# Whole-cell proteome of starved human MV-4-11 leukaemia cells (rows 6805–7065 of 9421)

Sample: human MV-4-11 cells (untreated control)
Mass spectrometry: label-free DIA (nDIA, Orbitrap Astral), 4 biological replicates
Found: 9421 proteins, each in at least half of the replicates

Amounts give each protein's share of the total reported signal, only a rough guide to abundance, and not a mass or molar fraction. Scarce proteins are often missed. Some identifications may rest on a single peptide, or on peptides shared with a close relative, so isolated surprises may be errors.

| symbol | abundance (ppm) | seen in |
| --- | --- | --- |
| SIN3B | 7.8 | 4/4 |
| MAGED1 | 7.8 | 4/4 |
| WDFY3 | 7.8 | 4/4 |
| NUDT6 | 7.8 | 4/4 |
| SULT1B1 | 7.7 | 4/4 |
| LPIN2 | 7.7 | 4/4 |
| ZNF732 | 7.7 | 4/4 |
| IFT172 | 7.7 | 4/4 |
| C6orf120 | 7.7 | 4/4 |
| STS | 7.7 | 4/4 |
| RLIG1 | 7.7 | 4/4 |
| RNFT1 | 7.7 | 4/4 |
| DGKE | 7.7 | 4/4 |
| B4GALT3 | 7.7 | 4/4 |
| TRMT13 | 7.7 | 4/4 |
| ATP11C | 7.7 | 4/4 |
| TFDP3 | 7.7 | 4/4 |
| TBC1D10C | 7.7 | 4/4 |
| LAMC1 | 7.7 | 4/4 |
| CHMP2B | 7.7 | 4/4 |
| LEPROTL1 | 7.7 | 4/4 |
| TOMM40L | 7.7 | 4/4 |
| GDE1 | 7.7 | 4/4 |
| NHSL2 | 7.6 | 4/4 |
| VLDLR | 7.6 | 4/4 |
| ZNF93 | 7.6 | 4/4 |
| PIWIL4 | 7.6 | 4/4 |
| NPAT | 7.6 | 4/4 |
| LRMDA | 7.6 | 4/4 |
| ADAM9 | 7.6 | 4/4 |
| CYBB | 7.6 | 4/4 |
| PGS1 | 7.6 | 4/4 |
| PGK2 | 7.6 | 4/4 |
| POTEJ | 7.6 | 4/4 |
| CLASRP | 7.6 | 4/4 |
| COL9A3 | 7.6 | 4/4 |
| RHBDD1 | 7.6 | 4/4 |
| LACC1 | 7.6 | 4/4 |
| CCP110 | 7.6 | 4/4 |
| HMGN5 | 7.6 | 4/4 |
| NSD1 | 7.6 | 4/4 |
| MUL1 | 7.6 | 4/4 |
| TTPAL | 7.6 | 4/4 |
| BRMS1 | 7.6 | 4/4 |
| ZNF101 | 7.6 | 4/4 |
| IP6K1 | 7.6 | 4/4 |
| GPR37 | 7.6 | 4/4 |
| ITGA7 | 7.6 | 4/4 |
| RAD17 | 7.5 | 4/4 |
| HYCC2 | 7.5 | 4/4 |
| BICRA | 7.5 | 4/4 |
| PHF20L1 | 7.5 | 4/4 |
| CDC42EP3 | 7.5 | 4/4 |
| ICAM2 | 7.5 | 4/4 |
| TAPT1 | 7.5 | 4/4 |
| FKBP14 | 7.5 | 4/4 |
| KANSL3 | 7.5 | 4/4 |
| NMNAT3 | 7.5 | 4/4 |
| ALKBH2 | 7.5 | 4/4 |
| TEAD3 | 7.5 | 4/4 |
| PRAM1 | 7.5 | 4/4 |
| R3HDM1 | 7.5 | 4/4 |
| SMYD4 | 7.5 | 4/4 |
| MBIP | 7.5 | 4/4 |
| PIK3CA | 7.5 | 4/4 |
| FGR | 7.5 | 4/4 |
| PEX26 | 7.5 | 4/4 |
| MAF1 | 7.5 | 4/4 |
| OPHN1 | 7.5 | 4/4 |
| SECISBP2L | 7.5 | 4/4 |
| HOXA9 | 7.5 | 4/4 |
| CFLAR | 7.4 | 4/4 |
| KRT35 | 7.4 | 4/4 |
| CAMLG | 7.4 | 4/4 |
| GPAM | 7.4 | 4/4 |
| RAB28 | 7.4 | 4/4 |
| CYP1B1 | 7.4 | 4/4 |
| GTPBP2 | 7.4 | 4/4 |
| ZNF524 | 7.4 | 4/4 |
| KIFAP3 | 7.4 | 4/4 |
| WDR59 | 7.4 | 4/4 |
| ANGEL2 | 7.4 | 4/4 |
| NR2C1 | 7.4 | 4/4 |
| VPS37B | 7.4 | 4/4 |
| CBLB | 7.4 | 4/4 |
| FBXL2 | 7.4 | 4/4 |
| ADGRG5 | 7.4 | 4/4 |
| FBXL17 | 7.4 | 4/4 |
| KCTD1 | 7.4 | 4/4 |
| PNPLA7 | 7.4 | 4/4 |
| LMBRD2 | 7.4 | 4/4 |
| JTB | 7.4 | 4/4 |
| MICALL2 | 7.4 | 4/4 |
| REEP3 | 7.4 | 4/4 |
| RNPC3 | 7.3 | 4/4 |
| AMACR | 7.3 | 4/4 |
| NMRK1 | 7.3 | 4/4 |
| CD320 | 7.3 | 4/4 |
| KRT9 | 7.3 | 4/4 |
| NME4 | 7.3 | 4/4 |
| TYSND1 | 7.3 | 4/4 |
| ZNF768 | 7.3 | 4/4 |
| NAB1 | 7.3 | 4/4 |
| SESN2 | 7.3 | 4/4 |
| PDCD7 | 7.3 | 4/4 |
| ERN1 | 7.3 | 4/4 |
| RBL2 | 7.3 | 4/4 |
| YOD1 | 7.3 | 4/4 |
| KBTBD2 | 7.3 | 4/4 |
| PBX1 | 7.3 | 4/4 |
| P2RY2 | 7.3 | 4/4 |
| FGL2 | 7.3 | 4/4 |
| ARHGAP10 | 7.3 | 4/4 |
| RPP21 | 7.3 | 4/4 |
| C16orf74 | 7.3 | 4/4 |
| CCDC88B | 7.3 | 4/4 |
| CEBPZOS | 7.3 | 4/4 |
| RIGI | 7.3 | 4/4 |
| VWA5A | 7.3 | 4/4 |
| CENPE | 7.3 | 4/4 |
| CCDC28A | 7.3 | 4/4 |
| EP400P1 | 7.3 | 4/4 |
| AMOTL1 | 7.3 | 4/4 |
| PHKA2 | 7.3 | 4/4 |
| TBC1D29P | 7.2 | 4/4 |
| WDR19 | 7.2 | 4/4 |
| JADE2 | 7.2 | 4/4 |
| PNPLA4 | 7.2 | 4/4 |
| NTAN1 | 7.2 | 4/4 |
| CSGALNACT2 | 7.2 | 4/4 |
| RINL | 7.2 | 4/4 |
| GABPB1 | 7.2 | 4/4 |
| SAMD9L | 7.2 | 4/4 |
| FYCO1 | 7.2 | 4/4 |
| SLC7A6OS | 7.2 | 4/4 |
| HSP90AB4P | 7.2 | 4/4 |
| ZNF385A | 7.2 | 4/4 |
| PEX13 | 7.2 | 4/4 |
| CDKN1B | 7.2 | 4/4 |
| ABHD5 | 7.2 | 4/4 |
| SPHK2 | 7.2 | 4/4 |
| ASRGL1 | 7.2 | 4/4 |
| CCR1 | 7.2 | 4/4 |
| CPEB2 | 7.2 | 4/4 |
| RAB2B | 7.2 | 4/4 |
| MIB1 | 7.2 | 4/4 |
| ZFYVE26 | 7.2 | 4/4 |
| FGFR3 | 7.2 | 4/4 |
| CAMKK1 | 7.1 | 4/4 |
| AHR | 7.1 | 4/4 |
| PHLPP1 | 7.1 | 4/4 |
| CCNDBP1 | 7.1 | 4/4 |
| AIRIM | 7.1 | 4/4 |
| COMTD1 | 7.1 | 4/4 |
| ZNF451 | 7.1 | 4/4 |
| STYX | 7.1 | 4/4 |
| PCMTD1 | 7.1 | 4/4 |
| BRCA2 | 7.1 | 4/4 |
| AEBP2 | 7.1 | 4/4 |
| SRXN1 | 7.1 | 4/4 |
| KLHL26 | 7.1 | 4/4 |
| GET1 | 7.1 | 4/4 |
| COA1 | 7.1 | 4/4 |
| PANK2 | 7.1 | 4/4 |
| MAPKAP1 | 7.1 | 4/4 |
| SLC17A5 | 7.1 | 4/4 |
| JMJD8 | 7.1 | 4/4 |
| JMY | 7.1 | 4/4 |
| TBC1D16 | 7.1 | 4/4 |
| FAM193A | 7.1 | 4/4 |
| SAPCD2 | 7.1 | 4/4 |
| CHCHD6 | 7.1 | 4/4 |
| ZFYVE21 | 7.1 | 4/4 |
| PIMREG | 7.1 | 4/4 |
| ATP7A | 7.1 | 3/4 |
| CENPI | 7.1 | 4/4 |
| DTWD2 | 7.1 | 4/4 |
| GGT7 | 7.1 | 4/4 |
| STON1 | 7.1 | 4/4 |
| SERGEF | 7 | 4/4 |
| MCEE | 7 | 4/4 |
| RWDD2B | 7 | 4/4 |
| EIF2AK3 | 7 | 4/4 |
| HEXD | 7 | 4/4 |
| TRPM7 | 7 | 4/4 |
| LRRC28 | 7 | 4/4 |
| MPLKIP | 7 | 4/4 |
| RAB7B | 7 | 4/4 |
| POLR3H | 7 | 4/4 |
| DPY19L4 | 7 | 4/4 |
| EZH1 | 7 | 4/4 |
| JADE1 | 7 | 4/4 |
| PTTG1 | 7 | 4/4 |
| TCTN3 | 7 | 4/4 |
| CCDC71 | 7 | 4/4 |
| ABL1 | 7 | 4/4 |
| SMARCA1 | 7 | 3/4 |
| RAB1C | 7 | 4/4 |
| UBXN8 | 7 | 4/4 |
| PRXL2C | 7 | 4/4 |
| H2AC18 | 7 | 4/4 |
| CEP120 | 7 | 4/4 |
| CD68 | 7 | 4/4 |
| KLF16 | 6.9 | 4/4 |
| NFATC1 | 6.9 | 4/4 |
| CARD6 | 6.9 | 4/4 |
| SINHCAF | 6.9 | 4/4 |
| RNLS | 6.9 | 4/4 |
| DNASE2 | 6.9 | 4/4 |
| MTBP | 6.9 | 4/4 |
| ZNF512B | 6.9 | 4/4 |
| ZC3H12D | 6.9 | 4/4 |
| CDKN2D | 6.9 | 4/4 |
| RP9 | 6.9 | 4/4 |
| HERC3 | 6.9 | 4/4 |
| ASTE1 | 6.9 | 4/4 |
| CPTP | 6.9 | 4/4 |
| PARP8 | 6.9 | 4/4 |
| LATS2 | 6.9 | 4/4 |
| MAD2L2 | 6.9 | 4/4 |
| P2RX1 | 6.9 | 4/4 |
| PHACTR2 | 6.9 | 4/4 |
| AKIRIN2 | 6.9 | 4/4 |
| BRPF3 | 6.9 | 4/4 |
| NIN | 6.9 | 4/4 |
| PANX1 | 6.9 | 4/4 |
| TREX1 | 6.9 | 4/4 |
| ADCY3 | 6.9 | 4/4 |
| EEF1AKMT1 | 6.9 | 4/4 |
| SLC12A5 | 6.9 | 4/4 |
| FBXO9 | 6.8 | 4/4 |
| MINDY3 | 6.8 | 4/4 |
| RSAD1 | 6.8 | 4/4 |
| ZDHHC6 | 6.8 | 4/4 |
| DIPK2A | 6.8 | 4/4 |
| GALNT6 | 6.8 | 4/4 |
| GABPB2 | 6.8 | 4/4 |
| CCDC71L | 6.8 | 4/4 |
| TPCN1 | 6.8 | 4/4 |
| SETD1B | 6.8 | 4/4 |
| MYO10 | 6.8 | 4/4 |
| PHF19 | 6.8 | 4/4 |
| PKD2 | 6.8 | 4/4 |
| EIF4EBP2 | 6.8 | 4/4 |
| ZDHHC17 | 6.8 | 4/4 |
| FAIM | 6.8 | 4/4 |
| PJA1 | 6.8 | 4/4 |
| CRTC3 | 6.8 | 4/4 |
| SLC23A2 | 6.8 | 4/4 |
| APH1A | 6.8 | 4/4 |
| CXXC5 | 6.8 | 4/4 |
| YIPF1 | 6.8 | 4/4 |
| ITFG2 | 6.8 | 4/4 |
| KCNK10 | 6.7 | 4/4 |
| B3GNT2 | 6.7 | 4/4 |
| TAF1B | 6.7 | 4/4 |
| NRGN | 6.7 | 4/4 |
| TDG | 6.7 | 4/4 |
| YDJC | 6.7 | 4/4 |
| VCF1 | 6.7 | 4/4 |
| SUV39H2 | 6.7 | 4/4 |